Rattus norvegicus Ubac1 Ubiquitin-associated domain-containing protein 1

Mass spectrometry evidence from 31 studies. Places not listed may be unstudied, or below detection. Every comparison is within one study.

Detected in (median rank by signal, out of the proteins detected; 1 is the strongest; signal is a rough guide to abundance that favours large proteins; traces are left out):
- bone marrow mesenchymal stromal cells — no. 160 of 7300 (1 study)
- plantaris muscle — no. 740 of 1100 (1 study)
- blood — no. 860 of 1400 (1 study)
- left ventricle — no. 1900 of 5400 (1 study)
- right ventricle — no. 1900 of 5300 (1 study)
- left atrium — no. 2000 of 5600 (1 study)
- heart — no. 1800 of 4500 (6 studies, 1700 to 2800)
- right atrium — no. 2100 of 5700 (1 study)
- neurointermediate lobe of pituitary — no. 2600 of 7400 (2 studies, 2300 to 2900)
- heart left ventricle — no. 1800 of 3400 (3 studies, 1800 to 2200)
- lateral septum — no. 2300 of 3800 (1 study)
- testis — no. 2600 of 4200 (2 studies, 1900 to 3300)
- medial prefrontal cortex — no. 2700 of 4500 (1 study)
- hippocampus — no. 3800 of 8500 (2 studies, 3200 to 4400)
- spinal cord — no. 3300 of 6200 (3 studies, 2800 to 3900)
- INS-1 cells — no. 2900 of 4600 (1 study)
- cerebellar white matter — no. 3000 of 4900 (1 study)
- trigeminal ganglion — no. 3100 of 4800 (1 study)
- cerebellum molecular layer — no. 3200 of 5100 (1 study)
- primitive heart tube — no. 4000 of 7100 (1 study)
- heart primordium — no. 4900 of 7200 (1 study)
- INS-1E cells — no. 5900 of 10000 (1 study)

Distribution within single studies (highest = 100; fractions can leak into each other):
- fractions of INS-1E cells: cytoplasm 100, whole 23, membranes 4, nucleus 2

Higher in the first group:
- ATG5 knockout vs wild type [rat PC12 cells (total cell lysate)]: 2.3× (n=3)

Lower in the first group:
- Tbx18 transduction vs GFP transduction [neonatal rat ventricular myocytes in culture]: 1.3× (n=5)

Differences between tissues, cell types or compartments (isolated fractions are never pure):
- cytoplasm vs total lysate [Rattus norvegicus INS-1E cells]: 3.4× higher (n=3)